Title: Caenorhabditis elegans CELE_T20B3.1 (Choline/carnitine acyltransferase domain-containing protein)

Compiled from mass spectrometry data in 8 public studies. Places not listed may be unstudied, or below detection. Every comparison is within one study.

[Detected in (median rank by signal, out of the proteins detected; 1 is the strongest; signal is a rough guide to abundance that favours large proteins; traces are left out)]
- dauer larva	no. 1600 of 3100 (1 study)
- whole organism	no. 2400 of 5100 (3 studies, 1500 to 3600)
- young adult	no. 2900 of 5200 (2 studies, 1900 to 3800)

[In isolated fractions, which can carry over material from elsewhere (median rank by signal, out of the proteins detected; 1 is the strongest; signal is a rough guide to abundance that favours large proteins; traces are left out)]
- whole-animal lysate, insoluble fraction	no. 760 of 2700 (1 study)

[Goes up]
- metformin (100 mM) vs untreated, in wild-type worms, in whole wild-type Caenorhabditis elegans worms grown on E. coli: 1.7× (n=3)

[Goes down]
- L3 larvae (exiting dauer) vs dauer larvae, in whole daf-2(e1370) mutant Caenorhabditis elegans larvae: 12× (n=3)
- added Sip1 vs no added chaperone, in soluble fraction of lysate from non-synchronized hsp-17 deletion Caenorhabditis elegans heated at 37 °C: 1.6× (n=4)
- tif-1A RNAi vs control RNAi at adult day 12, in whole adult Caenorhabditis elegans worms fed E. coli HT115: 1.9× (n=5)

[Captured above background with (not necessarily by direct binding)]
- Sip1 pull-down vs pre-immune serum control, at 37 °C, in antiserum co-immunoprecipitations from lysate of mixed-stage Caenorhabditis elegans worms: 29× (n=3)
- Hsp16.2 pull-down vs pre-immune serum control, at 37 °C, in antiserum co-immunoprecipitations from lysate of mixed-stage Caenorhabditis elegans worms: 36× (n=3)